Title: gst-4, Glutathione S-transferase-4, Neurospora crassa

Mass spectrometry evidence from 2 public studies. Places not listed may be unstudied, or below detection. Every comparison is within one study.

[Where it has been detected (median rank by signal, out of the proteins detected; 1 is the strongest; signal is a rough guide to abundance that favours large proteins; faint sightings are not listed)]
• mycelium; rank 1200 of 3600 (1 study)
• cultured cells; rank 1800 of 3600 (1 study)
• conidia; rank 1900 of 3600 (1 study)